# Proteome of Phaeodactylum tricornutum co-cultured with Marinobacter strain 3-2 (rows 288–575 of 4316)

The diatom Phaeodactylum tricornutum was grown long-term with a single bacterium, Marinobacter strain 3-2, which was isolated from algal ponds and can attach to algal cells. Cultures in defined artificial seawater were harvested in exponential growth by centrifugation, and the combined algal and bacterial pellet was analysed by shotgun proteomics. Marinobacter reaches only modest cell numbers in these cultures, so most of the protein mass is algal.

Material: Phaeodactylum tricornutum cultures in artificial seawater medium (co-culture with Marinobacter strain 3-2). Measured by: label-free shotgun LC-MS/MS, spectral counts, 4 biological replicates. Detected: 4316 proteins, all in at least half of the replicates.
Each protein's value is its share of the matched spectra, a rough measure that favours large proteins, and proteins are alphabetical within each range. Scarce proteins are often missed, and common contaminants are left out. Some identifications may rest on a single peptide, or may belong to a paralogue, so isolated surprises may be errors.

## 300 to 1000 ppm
gene or accession	protein
AAT_2	Aspartate aminotransferase {ECO:0000256
ACL	Atp-citrate synthase {ECO:0000313
ACS3	Long chain acyl-CoA synthetase {ECO:0000313
AP1ALPHA	Predicted protein {ECO:0000313
AROA	3-deoxy-7-phosphoheptulonate synthase {ECO:0000313
atpD	ATP synthase subunit delta, chloroplastic
atpF2	ATP synthase subunit b', chloroplastic
CHK2	Predicted protein {ECO:0000313
CLPP	ATP-dependent Clp protease proteolytic subunit {ECO:0000256
COPBETA	Coatomer subunit beta {ECO:0000256
CPNE1B	Copine 1 {ECO:0000313
CRTISO5	CRTISO5 carotenoid isomerase 5,phytoene dehydrogenase-related protein {ECO:0000313
DHLTA_1	Dihydrolipoamide acetyltransferase {ECO:0000313
FABB	3-oxoacyl-
FABD	Malonyl-CoA:ACP transacylase {ECO:0000313
FABG	3-oxoacyl-
FCPB	Fucoxanthin-chlorophyll a-c binding protein B, chloroplastic
FTHFS	Fomate-tetrahydrofolate ligase {ECO:0000313
GEL3	Gelosin/severin like protein {ECO:0000313
GLURS_2	Glutamyl-trna synthase {ECO:0000313
GRPE	GrpE protein, HSP90 cofactor, chloroplast targeted {ECO:0000313
GSR_2	Glutathione reductase {ECO:0000313
H2A-3A	Histone H2A {ECO:0000256
HELICASE_5	Predicted protein {ECO:0000313
HEMF_1	Coproporphyrinogen III oxidase {ECO:0000313
HUBA1	Ubiquitin-activating enzyme E1, protein 2 {ECO:0000313
KCT3	Beta-ketoacyl-CoA thiolase {ECO:0000313
LHCF13	Protein fucoxanthin chlorophyll a/c protein {ECO:0000313
LHCF5	Fucoxanthin-chlorophyll a-c binding protein E, chloroplastic
LHCR10	Protein fucoxanthin chlorophyll a/c protein {ECO:0000313
LHCR13	Protein fucoxanthin chlorophyll a/c protein {ECO:0000313
LHCR14	Protein fucoxanthin chlorophyll a/c protein {ECO:0000313
LHCR3	Protein fucoxanthin chlorophyll a/c protein {ECO:0000313
LHCR6	Protein fucoxanthin chlorophyll a/c protein {ECO:0000313
LHL1	Early light induced protein {ECO:0000313
MPDC	MPDC mevalonate diphosphate decarboxylase {ECO:0000313
NDK1	Nucleoside diphosphate kinase {ECO:0000256
OAT	Ornithine aminotransferase {ECO:0000313
PDHA1	Pyruvate dehydrogenase E1 component subunit alpha {ECO:0000256
PDHB1	Precursor of dehydrogenase pyruvate dehydrogenase E1 component beta subunit {ECO:0000313
PDLDH1	Lipoamide dehydrogenase {ECO:0000313
PETJ	Cytochrome c6, cytochrome c553 {ECO:0000313
Phatr3_draftJ1023.p1	Predicted protein {ECO:0000313
Phatr3_draftJ1699.p1	Predicted protein {ECO:0000313
Phatr3_EG00039.p1	
Phatr3_EG00302.p1	
Phatr3_EG00330.p1	
Phatr3_EG00931.p1	
Phatr3_EG01869.p1	
Phatr3_EG01883.p1	
Phatr3_EG01908.p1	
Phatr3_EG01923.p1	Lysine--tRNA ligase {ECO:0000256
Phatr3_EG01940.p1	Predicted protein {ECO:0000313
Phatr3_EG02042.p1	Predicted protein {ECO:0000313
Phatr3_EG02121.p1	
Phatr3_EG02148.p1	
Phatr3_EG02164.p1	
Phatr3_EG02167.p1	Predicted protein {ECO:0000313
Phatr3_EG02180.p1	Predicted protein {ECO:0000313
Phatr3_EG02189.p1	
Phatr3_EG02226.p1	Predicted protein {ECO:0000313
Phatr3_EG02242.p1	Predicted protein {ECO:0000313
Phatr3_EG02248.p1	Predicted protein {ECO:0000313
Phatr3_EG02283.p1	Predicted protein {ECO:0000313
Phatr3_EG02298.p1	
Phatr3_EG02310.p1	Tyrosine--tRNA ligase {ECO:0000256
Phatr3_EG02314.p1	Predicted protein {ECO:0000313
Phatr3_EG02389.p1	Predicted protein {ECO:0000313
Phatr3_EG02402.p1	Predicted protein {ECO:0000313
Phatr3_EG02404.p1	Predicted protein {ECO:0000313
Phatr3_EG02462.p1	Predicted protein {ECO:0000313
Phatr3_EG02464.p1	Predicted protein {ECO:0000313
Phatr3_EG02515.p1	Predicted protein {ECO:0000313
Phatr3_EG02527.p1	Predicted protein {ECO:0000313
Phatr3_EG02578.p1	Predicted protein {ECO:0000313
Phatr3_EG02599.p1	Predicted protein {ECO:0000313
Phatr3_EG02641.p1	Predicted protein {ECO:0000313
Phatr3_EG02660.p1	Predicted protein {ECO:0000313
Phatr3_J10593.p1	ATP-dependent Clp protease proteolytic subunit {ECO:0000256
Phatr3_J10757.p1	Predicted protein {ECO:0000313
Phatr3_J11174.p1	Predicted protein {ECO:0000313
Phatr3_J1155.p1	Predicted protein {ECO:0000313
Phatr3_J11673.p1	Predicted protein {ECO:0000313
Phatr3_J12188.p1	GrpE protein homolog {ECO:0000256
Phatr3_J12411.p1	Peptidyl-prolyl cis-trans isomerase {ECO:0000256
Phatr3_J12620.p1	Predicted protein {ECO:0000313
Phatr3_J12762.p1	Predicted protein {ECO:0000313
Phatr3_J12799.p1	Prohibitin-like protein {ECO:0000313
Phatr3_J12989.p1	Predicted protein {ECO:0000313
Phatr3_J13088.p1	Predicted protein {ECO:0000313
Phatr3_J13358.p1	Cytochrome b6-f complex iron-sulfur subunit {ECO:0000256
Phatr3_J13396.p1	Predicted protein {ECO:0000313
Phatr3_J13424.p1	Predicted protein {ECO:0000313
Phatr3_J13587.p1	
Phatr3_J13682.p1	Predicted protein {ECO:0000313
Phatr3_J13877.p1	Fucoxanthin chlorophyll a/c protein, deviant {ECO:0000313
Phatr3_J14401.p1	Isocitrate lyase {ECO:0000256
Phatr3_J14426.p1	Predicted protein {ECO:0000313
Phatr3_J15180.p1	
Phatr3_J15186.p1	Alanine--tRNA ligase {ECO:0000256
Phatr3_J15619.p1	60S ribosomal protein L13 {ECO:0000256
Phatr3_J15844.p1	Predicted protein {ECO:0000313
Phatr3_J16334.p1	Predicted protein {ECO:0000313
Phatr3_J16944.p1	Predicted protein {ECO:0000313
Phatr3_J16962.p1	Predicted protein {ECO:0000313
Phatr3_J17198.p1	Predicted protein {ECO:0000313
Phatr3_J17238.p1	Anthranilate synthase {ECO:0000313
Phatr3_J17487.p1	Oxidoreductase {ECO:0000313
Phatr3_J17545.p1	40S ribosomal protein S3a {ECO:0000256
Phatr3_J17671.p1	Predicted protein {ECO:0000313
Phatr3_J17862.p1	Predicted protein {ECO:0000313
Phatr3_J18087.p1	Adenylosuccinate lyase {ECO:0000256
Phatr3_J18458.p1	Peptidyl-prolyl cis-trans isomerase {ECO:0000256
Phatr3_J18524.p1	
Phatr3_J18579.p1	Predicted protein {ECO:0000313
Phatr3_J19000.p1	Farnesyltranstransferase {ECO:0000313
Phatr3_J19025.p1	Predicted protein {ECO:0000313
Phatr3_J19552.p1	Predicted protein {ECO:0000313
Phatr3_J19901.p1	Predicted protein {ECO:0000313
Phatr3_J2097.p1	Predicted protein {ECO:0000313
Phatr3_J21030.p1	Predicted protein {ECO:0000313
Phatr3_J21116.p1	Predicted protein {ECO:0000313
Phatr3_J21485.p1	
Phatr3_J21592.p1	Diaminopimelate decarboxylase {ECO:0000313
Phatr3_J22774.p1	Predicted protein {ECO:0000313
Phatr3_J23164.p1	Predicted protein {ECO:0000313
Phatr3_J23547.p1	Predicted protein {ECO:0000313
Phatr3_J23658.p1	Flavodoxin {ECO:0000313
Phatr3_J23850.p1	
Phatr3_J24119.p1	Fucoxanthin chlorophyll a/c protein, deviant {ECO:0000313
Phatr3_J24161.p1	Predicted protein {ECO:0000313
Phatr3_J24238.p1	Carbamate kinase {ECO:0000256
Phatr3_J24886.p1	Predicted protein {ECO:0000313
Phatr3_J25375.p1	Predicted protein {ECO:0000313
Phatr3_J26173.p1	Predicted protein {ECO:0000313
Phatr3_J26256.p1	Adenylosuccinate synthetase {ECO:0000255
Phatr3_J26515.p1	Predicted protein {ECO:0000313
Phatr3_J26813.p1	Homoserine dehydrogenase {ECO:0000256
Phatr3_J26970.p1	Predicted protein {ECO:0000313
Phatr3_J27039.p1	Predicted protein {ECO:0000313
Phatr3_J27166.p1	Predicted protein {ECO:0000313
Phatr3_J2819.p1	Predicted protein {ECO:0000313
Phatr3_J28222.p1	Transaldolase {ECO:0000256
Phatr3_J28794.p1	
Phatr3_J29174.p1	Importin subunit alpha {ECO:0000256
Phatr3_J29340.p1	
Phatr3_J29711.p1	Predicted protein {ECO:0000313
Phatr3_J29736.p1	Predicted protein {ECO:0000313
Phatr3_J29758.p1	Predicted protein {ECO:0000313
Phatr3_J29824.p1	Predicted protein {ECO:0000313
Phatr3_J30436.p1	
Phatr3_J30466.p1	Predicted protein {ECO:0000313
Phatr3_J31073.p1	Predicted protein {ECO:0000313
Phatr3_J31433.p1	Predicted protein {ECO:0000313
Phatr3_J31544.p1	Predicted protein {ECO:0000313
Phatr3_J31906.p1	Aldehyde dehydrogenase {ECO:0000313
Phatr3_J32071.p1	Predicted protein {ECO:0000313
Phatr3_J33017.p1	Predicted protein {ECO:0000313
Phatr3_J33493.p1	Predicted protein {ECO:0000313
Phatr3_J34010.p1	Predicted protein {ECO:0000313
Phatr3_J34120.p1	Predicted protein {ECO:0000313
Phatr3_J34493.p1	Predicted protein {ECO:0000313
Phatr3_J34526.p1	Predicted protein {ECO:0000313
Phatr3_J34933.p1	Peptidyl-prolyl cis-trans isomerase {ECO:0000256
Phatr3_J34965.p1	Predicted protein {ECO:0000313
Phatr3_J35396.p1	Predicted protein {ECO:0000313
Phatr3_J36226.p1	60S ribosomal protein L18a {ECO:0000256
Phatr3_J37067.p1	Obg-like ATPase 1 {ECO:0000256
Phatr3_J37959.p1	Predicted protein {ECO:0000313
Phatr3_J38534.p1	Predicted protein {ECO:0000313
Phatr3_J4014.p1	Predicted protein {ECO:0000313
Phatr3_J40430.p1	Dihydrolipoamide succinyltransferase {ECO:0000313
Phatr3_J40880.p1	Agmatinase {ECO:0000313
Phatr3_J40933.p1	ATP-dependent Clp protease proteolytic subunit {ECO:0000256
Phatr3_J42282.p1	Predicted protein {ECO:0000313
Phatr3_J42590.p1	Predicted protein {ECO:0000313
Phatr3_J42659.p1	Predicted protein {ECO:0000313
Phatr3_J42754.p1	Predicted protein {ECO:0000313
Phatr3_J42788.p1	Predicted protein {ECO:0000313
Phatr3_J42836.p1	Predicted protein {ECO:0000313
Phatr3_J43041.p1	Predicted protein {ECO:0000313
Phatr3_J43044.p1	Predicted protein {ECO:0000313
Phatr3_J43152.p1	Peptidyl-prolyl cis-trans isomerase {ECO:0000256
Phatr3_J43169.p1	Predicted protein {ECO:0000313
Phatr3_J43716.p1	Predicted protein {ECO:0000313
Phatr3_J43725.p1	Predicted protein {ECO:0000313
Phatr3_J43726.p1	Predicted protein {ECO:0000313
Phatr3_J43835.p1	Predicted protein {ECO:0000313
Phatr3_J43944.p1	Predicted protein {ECO:0000313
Phatr3_J44054.p1	Predicted protein {ECO:0000313
Phatr3_J4413.p1	Predicted protein {ECO:0000313
Phatr3_J44297.p1	Predicted protein {ECO:0000313
Phatr3_J44382.p1	ATP-dependent Clp protease proteolytic subunit {ECO:0000256
Phatr3_J44393.p1	Predicted protein {ECO:0000313
Phatr3_J44510.p1	Predicted protein {ECO:0000313
Phatr3_J44547.p1	Predicted protein {ECO:0000313
Phatr3_J44596.p1	Predicted protein {ECO:0000313
Phatr3_J44639.p1	Predicted protein {ECO:0000313
Phatr3_J44651.p1	Predicted protein {ECO:0000313
Phatr3_J44770.p1	Predicted protein {ECO:0000313
Phatr3_J44924.p1	Predicted protein {ECO:0000313
Phatr3_J45120.p1	Predicted protein {ECO:0000313
Phatr3_J45122.p1	Predicted protein {ECO:0000313
Phatr3_J45515.p1	Predicted protein {ECO:0000313
Phatr3_J45580.p1	Coronin {ECO:0000256
Phatr3_J45590.p1	Predicted protein {ECO:0000313
Phatr3_J45591.p1	Predicted protein {ECO:0000313
Phatr3_J45679.p1	Predicted protein {ECO:0000313
Phatr3_J45811.p1	Predicted protein {ECO:0000313
Phatr3_J45813.p1	Predicted protein {ECO:0000313
Phatr3_J45935.p1	Predicted protein {ECO:0000313
Phatr3_J46078.p1	Predicted protein {ECO:0000313
Phatr3_J46098.p1	Predicted protein {ECO:0000313
Phatr3_J46133.p1	Predicted protein {ECO:0000313
Phatr3_J46188.p1	
Phatr3_J46248.p1	Predicted protein {ECO:0000313
Phatr3_J46547.p1	Predicted protein {ECO:0000313
Phatr3_J46608.p1	Predicted protein {ECO:0000313
Phatr3_J46917.p1	Predicted protein {ECO:0000313
Phatr3_J46937.p1	Predicted protein {ECO:0000313
Phatr3_J47027.p1	Eukaryotic translation initiation factor 3 subunit M {ECO:0000256
Phatr3_J47103.p1	Predicted protein {ECO:0000313
Phatr3_J47152.p1	Predicted protein {ECO:0000313
Phatr3_J47192.p1	Predicted protein {ECO:0000313
Phatr3_J47215.p1	Predicted protein {ECO:0000313
Phatr3_J47461.p1	Predicted protein {ECO:0000313
Phatr3_J47492.p1	Predicted protein {ECO:0000313
Phatr3_J47649.p1	Predicted protein {ECO:0000313
Phatr3_J47657.p1	Predicted protein {ECO:0000313
Phatr3_J47667.p1	Predicted protein {ECO:0000313
Phatr3_J47905.p1	Predicted protein {ECO:0000313
Phatr3_J47922.p1	Predicted protein {ECO:0000313
Phatr3_J47943.p1	Predicted protein {ECO:0000313
Phatr3_J48822.p1	Predicted protein {ECO:0000313
Phatr3_J48938.p1	Predicted protein {ECO:0000313
Phatr3_J48946.p1	2-hydroxyacid dehydrogenase {ECO:0000313
Phatr3_J49601.p1	Alanine glyoxylate aminotransferase {ECO:0000313
Phatr3_J49634.p1	Predicted protein {ECO:0000313
Phatr3_J49957.p1	Predicted protein {ECO:0000313
Phatr3_J49964.p1	Predicted protein {ECO:0000313
Phatr3_J50019.p1	Predicted protein {ECO:0000313
Phatr3_J50240.p1	Predicted protein {ECO:0000313
Phatr3_J50245.p1	Predicted protein {ECO:0000313
Phatr3_J50366.p1	Predicted protein {ECO:0000313
Phatr3_J50476.p1	Predicted protein {ECO:0000313
Phatr3_J50500.p1	Predicted protein {ECO:0000313
Phatr3_J50525.p1	Predicted protein {ECO:0000313
Phatr3_J51134.p1	Predicted protein {ECO:0000313
Phatr3_J51242.p1	Predicted protein {ECO:0000313
Phatr3_J51541.p1	Methionine-dependent methyltransferase {ECO:0000313
Phatr3_J54197.p1	Predicted protein {ECO:0000313
Phatr3_J54731.p1	
Phatr3_J54983.p1	Nitrate reductase {ECO:0000256
Phatr3_J6062.p1	Predicted protein {ECO:0000313
Phatr3_J8230.p1	Predicted protein {ECO:0000313
Phatr3_J8270.p1	Predicted protein {ECO:0000313
Phatr3_J9078.p1	Predicted protein {ECO:0000313
Phatr3_J9400.p1	Peptidyl-prolyl cis-trans isomerase {ECO:0000256
PK1-2	Pyruvate kinase {ECO:0000256
PK2	Pyruvate kinase {ECO:0000256
PK4B	Pyruvate kinase {ECO:0000256
PK5	Pyruvate kinase {ECO:0000256
PK6	Pyruvate kinase {ECO:0000256
psaL	Photosystem I reaction center subunit XI
psbA	Photosystem II protein D1
psbD	Photosystem II D2 protein
psbV	Photosystem II extrinsic protein V
PTAP1/2BETA	Predicted protein {ECO:0000313
RAB11	Predicted protein {ECO:0000313
RAB1A	Predicted protein {ECO:0000313
RABGDI	Predicted protein {ECO:0000313
rpl3	Large ribosomal subunit protein uL3c
rpl4	Large ribosomal subunit protein uL4c
RPN1	Regulatory proteasome non-atpase subunit 1 {ECO:0000313
rps13	Small ribosomal subunit protein uS13c
rps2	Small ribosomal subunit protein uS2c
rps3	Small ribosomal subunit protein uS3c
SAD	Predicted protein {ECO:0000313
SAR1A	Predicted protein {ECO:0000313
SECA	Protein translocase subunit SecA {ECO:0000256
secA	Protein translocase subunit SecA
SUFD	FeS assembly protein suf {ECO:0000313
UBI3	Ubiquitin extension protein 3 {ECO:0000313
UGDH1	UDP-glucose 6-dehydrogenase {ECO:0000256
YP_874394.1	photosystem I ferredoxin-binding protein (chloroplast)
YP_874420.1	iron-sulfur cluster formation ABC transporter ATP-binding subunit (chloroplast)
YP_874442.1	hypothetical protein PhtrCp085 (chloroplast)
ZEP3	Zeaxanthin epoxidase {ECO:0000313